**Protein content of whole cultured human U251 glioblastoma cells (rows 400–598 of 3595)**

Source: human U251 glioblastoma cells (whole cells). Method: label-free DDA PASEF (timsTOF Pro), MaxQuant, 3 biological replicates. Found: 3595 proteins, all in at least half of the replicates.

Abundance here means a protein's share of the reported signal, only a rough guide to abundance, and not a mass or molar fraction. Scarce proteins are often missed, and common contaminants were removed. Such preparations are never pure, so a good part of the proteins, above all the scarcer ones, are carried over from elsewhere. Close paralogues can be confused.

| rank | gene name | accession | protein name | amount (%) |
| --- | --- | --- | --- | --- |
| 400 | RPL17 | P18621 | Large ribosomal subunit protein uL22 | 0.042 |
| 401 | COL12A1 | Q99715 | Collagen alpha-1(XII) chain | 0.042 |
| 402 | SUMO2 | P61956 | Small ubiquitin-related modifier 2 | 0.042 |
| 403 | CBX3 | Q13185 | Chromobox protein homolog 3 | 0.041 |
| 404 | PSMD11 | O00231 | 26S proteasome non-ATPase regulatory subunit 11 | 0.041 |
| 405 | ARPC4 | P59998 | Actin-related protein 2/3 complex subunit 4 | 0.041 |
| 406 | PSMA1 | P25786 | Proteasome subunit alpha type-1 | 0.041 |
| 407 | HNRNPF | P52597 | Heterogeneous nuclear ribonucleoprotein F | 0.041 |
| 408 | PRDX5 | P30044 | Peroxiredoxin-5, mitochondrial | 0.041 |
| 409 | CS | O75390 | Citrate synthase, mitochondrial | 0.041 |
| 410 | PA2G4 | Q9UQ80 | Proliferation-associated protein 2G4 | 0.041 |
| 411 | FH | P07954 | Fumarate hydratase, mitochondrial | 0.04 |
| 412 | ACO2 | Q99798 | Aconitate hydratase, mitochondrial | 0.04 |
| 413 | CDK1 | P06493 | Cyclin-dependent kinase 1 | 0.04 |
| 414 | PSMB5 | P28074 | Proteasome subunit beta type-5 | 0.04 |
| 415 | HSD17B4 | P51659 | Peroxisomal multifunctional enzyme type 2 | 0.04 |
| 416 | COPG1 | Q9Y678 | Coatomer subunit gamma-1 | 0.04 |
| 417 | CSRP1 | P21291 | Cysteine and glycine-rich protein 1 | 0.04 |
| 418 | RPL23 | P62829 | Large ribosomal subunit protein uL14 | 0.04 |
| 419 | SRRM2 | Q9UQ35 | Serine/arginine repetitive matrix protein 2 | 0.04 |
| 420 | STRAP | Q9Y3F4 | Serine-threonine kinase receptor-associated protein | 0.04 |
| 421 | SRSF7 | Q16629 | Serine/arginine-rich splicing factor 7 | 0.04 |
| 422 | DDX17 | Q92841 | Probable ATP-dependent RNA helicase DDX17 | 0.04 |
| 423 | HMGB1 | P09429 | High mobility group protein B1 | 0.04 |
| 424 | MACF1 | Q9UPN3 | Microtubule-actin cross-linking factor 1, isoforms 1/2/3/4/5 | 0.039 |
| 425 | CAST | P20810 | Calpastatin | 0.039 |
| 426 | CAV1 | Q03135 | Caveolin-1 | 0.039 |
| 427 | PLOD3 | O60568 | Multifunctional procollagen lysine hydroxylase and glycosyltransferase LH3 | 0.039 |
| 428 | CD70 | P32970 | CD70 antigen | 0.039 |
| 429 | RPL26 | P61254 | Large ribosomal subunit protein uL24 | 0.039 |
| 430 | HSP90AB2P | Q58FF8 | Putative heat shock protein HSP 90-beta 2 | 0.039 |
| 431 | ERH | P84090 | Enhancer of rudimentary homolog | 0.039 |
| 432 | MCM6 | Q14566 | DNA replication licensing factor MCM6 | 0.038 |
| 433 | RARS1 | P54136 | Arginine--tRNA ligase, cytoplasmic | 0.038 |
| 434 | PRMT1 | Q99873 | Protein arginine N-methyltransferase 1 | 0.038 |
| 435 | QARS1 | P47897 | Glutamine--tRNA ligase | 0.038 |
| 436 | PTPN1 | P18031 | Tyrosine-protein phosphatase non-receptor type 1 | 0.038 |
| 437 | YWHAH | Q04917 | 14-3-3 protein eta | 0.038 |
| 438 | TP53BP1 | Q12888 | TP53-binding protein 1 | 0.038 |
| 439 | TUBA4A | P68366 | Tubulin alpha-4A chain | 0.038 |
| 440 | PAFAH1B1 | P43034 | Platelet-activating factor acetylhydrolase IB subunit beta | 0.038 |
| 441 | PRPF19 | Q9UMS4 | Pre-mRNA-processing factor 19 | 0.037 |
| 442 | ATP6V1B2 | P21281 | V-type proton ATPase subunit B, brain isoform | 0.037 |
| 443 | FUS | P35637 | RNA-binding protein FUS | 0.037 |
| 444 | NRP2 | O60462 | Neuropilin-2 | 0.037 |
| 445 | TRA2B | P62995 | Transformer-2 protein homolog beta | 0.037 |
| 446 | UPF1 | Q92900 | Regulator of nonsense transcripts 1 | 0.037 |
| 447 | NAP1L1 | P55209 | Nucleosome assembly protein 1-like 1 | 0.037 |
| 448 | PDCD6IP | Q8WUM4 | Programmed cell death 6-interacting protein | 0.037 |
| 449 | SCARB2 | Q14108 | Lysosome membrane protein 2 | 0.036 |
| 450 | FUBP1 | Q96AE4 | Far upstream element-binding protein 1 | 0.036 |
| 451 | COLGALT1 | Q8NBJ5 | Procollagen galactosyltransferase 1 | 0.036 |
| 452 | EIF3L | Q9Y262 | Eukaryotic translation initiation factor 3 subunit L | 0.036 |
| 453 | TNS3 | Q68CZ2 | Tensin-3 | 0.036 |
| 454 | TNKS1BP1 | Q9C0C2 | 182 kDa tankyrase-1-binding protein | 0.036 |
| 455 | VDAC3 | Q9Y277 | Non-selective voltage-gated ion channel VDAC3 | 0.035 |
| 456 | RPL32 | P62910 | Large ribosomal subunit protein eL32 | 0.035 |
| 457 | NSF | P46459 | Vesicle-fusing ATPase | 0.035 |
| 458 | HADHA | P40939 | Trifunctional enzyme subunit alpha, mitochondrial | 0.035 |
| 459 | NAPA | P54920 | Alpha-soluble NSF attachment protein | 0.035 |
| 460 | ACAT1 | P24752 | Acetyl-CoA acetyltransferase, mitochondrial | 0.035 |
| 461 | NIBAN2 | Q96TA1 | Protein Niban 2 | 0.035 |
| 462 | CAPN2 | P17655 | Calpain-2 catalytic subunit | 0.035 |
| 463 | KIF5B | P33176 | Kinesin-1 heavy chain | 0.035 |
| 464 | RAB14 | P61106 | Ras-related protein Rab-14 | 0.035 |
| 465 | H1-5 | P16401 | Histone H1.5 | 0.035 |
| 466 | SRSF6 | Q13247 | Serine/arginine-rich splicing factor 6 | 0.035 |
| 467 | FTH1 | P02794 | Ferritin heavy chain | 0.035 |
| 468 | ATP6V1A | P38606 | V-type proton ATPase catalytic subunit A | 0.035 |
| 469 | DNAJA2 | O60884 | DnaJ homolog subfamily A member 2 | 0.035 |
| 470 | THRAP3 | Q9Y2W1 | Thyroid hormone receptor-associated protein 3 | 0.035 |
| 471 | RAD23B | P54727 | UV excision repair protein RAD23 homolog B | 0.034 |
| 472 | RUVBL2 | Q9Y230 | RuvB-like 2 | 0.034 |
| 473 | CYB5R3 | P00387 | NADH-cytochrome b5 reductase 3 | 0.034 |
| 474 | VPS35 | Q96QK1 | Vacuolar protein sorting-associated protein 35 | 0.034 |
| 475 | USO1 | O60763 | General vesicular transport factor p115 | 0.034 |
| 476 | RNH1 | P13489 | Ribonuclease inhibitor | 0.034 |
| 477 | RAP1B/RAP1BL | P61224 | Ras-related protein Rap-1b | 0.034 |
| 478 | RPS21 | P63220 | Small ribosomal subunit protein eS21 | 0.034 |
| 479 | RPL35A | P18077 | Large ribosomal subunit protein eL33 | 0.033 |
| 480 | RPS10 | P46783 | Small ribosomal subunit protein eS10 | 0.033 |
| 481 | CDC42 | P60953 | Cell division control protein 42 homolog | 0.033 |
| 482 | RPS19 | P39019 | Small ribosomal subunit protein eS19 | 0.033 |
| 483 | EFHD2 | Q96C19 | EF-hand domain-containing protein D2 | 0.033 |
| 484 | RPS26/RPS26P11 | P62854 | Small ribosomal subunit protein eS26 | 0.033 |
| 485 | CSE1L | P55060 | Exportin-2 | 0.033 |
| 486 | TPT1 | P13693 | Translationally-controlled tumor protein | 0.033 |
| 487 | THY1 | P04216 | Thy-1 membrane glycoprotein | 0.033 |
| 488 | ASPH | Q12797 | Aspartyl/asparaginyl beta-hydroxylase | 0.032 |
| 489 | MCM2 | P49736 | DNA replication licensing factor MCM2 | 0.032 |
| 490 | PUF60 | Q9UHX1 | Poly(U)-binding-splicing factor PUF60 | 0.032 |
| 491 | HLA-C | P10321 | HLA class I histocompatibility antigen, C alpha chain | 0.032 |
| 492 | RPL10 | P27635 | Large ribosomal subunit protein uL16 | 0.032 |
| 493 | ARCN1 | P48444 | Coatomer subunit delta | 0.032 |
| 494 | RPL14 | P50914 | Large ribosomal subunit protein eL14 | 0.032 |
| 495 | KCTD12 | Q96CX2 | BTB/POZ domain-containing protein KCTD12 | 0.032 |
| 496 | PSMC1 | P62191 | 26S proteasome regulatory subunit 4 | 0.032 |
| 497 | SNRPD3 | P62318 | Small nuclear ribonucleoprotein Sm D3 | 0.032 |
| 498 | PGRMC1 | O00264 | Membrane-associated progesterone receptor component 1 | 0.032 |
| 499 | COTL1 | Q14019 | Coactosin-like protein | 0.032 |
| 500 | ARPC1B | O15143 | Actin-related protein 2/3 complex subunit 1B | 0.032 |
| 501 | HNRNPDL | O14979 | Heterogeneous nuclear ribonucleoprotein D-like | 0.032 |
| 502 | NUDC | Q9Y266 | Nuclear migration protein nudC | 0.032 |
| 503 | PRKAR1A | P10644 | cAMP-dependent protein kinase type I-alpha regulatory subunit | 0.032 |
| 504 | PRPF8 | Q6P2Q9 | Pre-mRNA-processing-splicing factor 8 | 0.032 |
| 505 | KPNA2 | P52292 | Importin subunit alpha-1 | 0.031 |
| 506 | ATP5PO | P48047 | ATP synthase peripheral stalk subunit OSCP, mitochondrial | 0.031 |
| 507 | PSMB1 | P20618 | Proteasome subunit beta type-1 | 0.031 |
| 508 | CSTB | P04080 | Cystatin-B | 0.031 |
| 509 | SEPTIN2 | Q15019 | Septin-2 | 0.031 |
| 510 | DNAJB11 | Q9UBS4 | DnaJ homolog subfamily B member 11 | 0.031 |
| 511 | VAPA | Q9P0L0 | Vesicle-associated membrane protein-associated protein A | 0.031 |
| 512 | IARS1 | P41252 | Isoleucine--tRNA ligase, cytoplasmic | 0.031 |
| 513 | MTCH2 | Q9Y6C9 | Mitochondrial carrier homolog 2 | 0.031 |
| 514 | RPL35 | P42766 | Large ribosomal subunit protein uL29 | 0.031 |
| 515 | RCC2 | Q9P258 | Protein RCC2 | 0.031 |
| 516 | NPEPPS | P55786 | Puromycin-sensitive aminopeptidase | 0.031 |
| 517 | IMPDH2 | P12268 | Inosine-5'-monophosphate dehydrogenase 2 | 0.031 |
| 518 | HINT1 | P49773 | Adenosine 5'-monophosphoramidase HINT1 | 0.03 |
| 519 | LGALS3BP | Q08380 | Galectin-3-binding protein | 0.03 |
| 520 | EIF4A3 | P38919 | Eukaryotic initiation factor 4A-III | 0.03 |
| 521 | DHX15 | O43143 | ATP-dependent RNA helicase DHX15 | 0.03 |
| 522 | DBNL | Q9UJU6 | Drebrin-like protein | 0.03 |
| 523 | NUCB1 | Q02818 | Nucleobindin-1 | 0.03 |
| 524 | DUT | P33316 | Deoxyuridine 5'-triphosphate nucleotidohydrolase, mitochondrial | 0.03 |
| 525 | PSMD13 | Q9UNM6 | 26S proteasome non-ATPase regulatory subunit 13 | 0.03 |
| 526 | ACTR2 | P61160 | Actin-related protein 2 | 0.03 |
| 527 | AP2A1 | O95782 | AP-2 complex subunit alpha-1 | 0.029 |
| 528 | RBM14 | Q96PK6 | RNA-binding protein 14 | 0.029 |
| 529 | ARF1/ARF3 | P84077 | ADP-ribosylation factor 1 | 0.029 |
| 530 | ITGAV | P06756 | Integrin alpha-V | 0.029 |
| 531 | COX5A | P20674 | Cytochrome c oxidase subunit 5A, mitochondrial | 0.029 |
| 532 | AIFM1 | O95831 | Apoptosis-inducing factor 1, mitochondrial | 0.029 |
| 533 | EIF3I | Q13347 | Eukaryotic translation initiation factor 3 subunit I | 0.029 |
| 534 | SSR4 | P51571 | Translocon-associated protein subunit delta | 0.029 |
| 535 | UQCRC2 | P22695 | Cytochrome b-c1 complex subunit 2, mitochondrial | 0.029 |
| 536 | PEG10 | Q86TG7 | Retrotransposon-derived protein PEG10 | 0.028 |
| 537 | GART | P22102 | Trifunctional purine biosynthetic protein adenosine-3 | 0.028 |
| 538 | USP14 | P54578 | Ubiquitin carboxyl-terminal hydrolase 14 | 0.028 |
| 539 | P4HA1 | P13674 | Prolyl 4-hydroxylase subunit alpha-1 | 0.028 |
| 540 | ETFB | P38117 | Electron transfer flavoprotein subunit beta | 0.028 |
| 541 | ENAH | Q8N8S7 | Protein enabled homolog | 0.028 |
| 542 | APMAP | Q9HDC9 | Adipocyte plasma membrane-associated protein | 0.028 |
| 543 | PARP1 | P09874 | Poly [ADP-ribose] polymerase 1 | 0.028 |
| 544 | ECHS1 | P30084 | Enoyl-CoA hydratase, mitochondrial | 0.028 |
| 545 | ALYREF | Q86V81 | THO complex subunit 4 | 0.028 |
| 546 | ERP44 | Q9BS26 | Endoplasmic reticulum resident protein 44 | 0.028 |
| 547 | ATP2A2 | P16615 | Sarcoplasmic/endoplasmic reticulum calcium ATPase 2 | 0.028 |
| 548 | SF3B2 | Q13435 | Splicing factor 3B subunit 2 | 0.028 |
| 549 | RUVBL1 | Q9Y265 | RuvB-like 1 | 0.028 |
| 550 | SMC4 | Q9NTJ3 | Structural maintenance of chromosomes protein 4 | 0.028 |
| 551 | PSMD6 | Q15008 | 26S proteasome non-ATPase regulatory subunit 6 | 0.028 |
| 552 | PSMC5 | P62195 | 26S proteasome regulatory subunit 8 | 0.028 |
| 553 | PPP1R12A | O14974 | Protein phosphatase 1 regulatory subunit 12A | 0.028 |
| 554 | ACTR1A | P61163 | Alpha-centractin | 0.028 |
| 555 | LAMP1 | P11279 | Lysosome-associated membrane glycoprotein 1 | 0.027 |
| 556 | PSMD7 | P51665 | 26S proteasome non-ATPase regulatory subunit 7 | 0.027 |
| 557 | FLOT1 | O75955 | Flotillin-1 | 0.027 |
| 558 | FSCN1 | Q16658 | Fascin | 0.027 |
| 559 | GLS | O94925 | Glutaminase kidney isoform, mitochondrial | 0.027 |
| 560 | MGST1 | P10620 | Microsomal glutathione S-transferase 1 | 0.027 |
| 561 | HDGF | P51858 | Hepatoma-derived growth factor | 0.027 |
| 562 | BCAP31 | P51572 | B-cell receptor-associated protein 31 | 0.027 |
| 563 | MTPN | P58546 | Myotrophin | 0.027 |
| 564 | GPC4 | O75487 | Glypican-4 | 0.027 |
| 565 | IARS2 | Q9NSE4 | Isoleucine--tRNA ligase, mitochondrial | 0.027 |
| 566 | OPA1 | O60313 | Dynamin-like GTPase OPA1, mitochondrial | 0.027 |
| 567 | MYLK | Q15746 | Myosin light chain kinase, smooth muscle | 0.027 |
| 568 | GARS1 | P41250 | Glycine--tRNA ligase | 0.027 |
| 569 | PDAP1 | Q13442 | 28 kDa heat- and acid-stable phosphoprotein | 0.027 |
| 570 | LAP3 | P28838 | Cytosol aminopeptidase | 0.027 |
| 571 | RPL28 | P46779 | Large ribosomal subunit protein eL28 | 0.026 |
| 572 | SSRP1 | Q08945 | FACT complex subunit SSRP1 | 0.026 |
| 573 | PREP | P48147 | Prolyl endopeptidase | 0.026 |
| 574 | CTNNB1 | P35222 | Catenin beta-1 | 0.026 |
| 575 | PSMB6 | P28072 | Proteasome subunit beta type-6 | 0.026 |
| 576 | CD59 | P13987 | CD59 glycoprotein | 0.026 |
| 577 | FARSB | Q9NSD9 | Phenylalanine--tRNA ligase beta subunit | 0.026 |
| 578 | TMSB10 | P63313 | Thymosin beta-10 | 0.026 |
| 579 | PDE1C | Q14123 | Dual specificity calcium/calmodulin-dependent 3',5'-cyclic nucleotide phosphodiesterase 1C | 0.026 |
| 580 | PDCD5 | O14737 | Programmed cell death protein 5 | 0.026 |
| 581 | ARPC2 | O15144 | Actin-related protein 2/3 complex subunit 2 | 0.026 |
| 582 | FXR1 | P51114 | RNA-binding protein FXR1 | 0.026 |
| 583 | DNAJA1 | P31689 | DnaJ homolog subfamily A member 1 | 0.026 |
| 584 | SHMT1 | P34896 | Serine hydroxymethyltransferase, cytosolic | 0.026 |
| 585 | DST | Q03001 | Dystonin | 0.026 |
| 586 | RALY | Q9UKM9 | RNA-binding protein Raly | 0.026 |
| 587 | PALLD | Q8WX93 | Palladin | 0.026 |
| 588 | GPM6A | P51674 | Neuronal membrane glycoprotein M6-a | 0.026 |
| 589 | LIMA1 | Q9UHB6 | LIM domain and actin-binding protein 1 | 0.026 |
| 590 | RANBP1 | P43487 | Ran-specific GTPase-activating protein | 0.025 |
| 591 | GPNMB | Q14956 | Transmembrane glycoprotein NMB | 0.025 |
| 592 | RPL38 | P63173 | Large ribosomal subunit protein eL38 | 0.025 |
| 593 | TMED10 | P49755 | Transmembrane emp24 domain-containing protein 10 | 0.025 |
| 594 | PLOD2 | O00469 | Procollagen-lysine,2-oxoglutarate 5-dioxygenase 2 | 0.025 |
| 595 | SCRN1 | Q12765 | Secernin-1 | 0.025 |
| 596 | RPS27 | P42677 | Small ribosomal subunit protein eS27 | 0.025 |
| 597 | PAK2 | Q13177 | Serine/threonine-protein kinase PAK 2 | 0.025 |
| 598 | BTF3 | P20290 | Transcription factor BTF3 | 0.025 |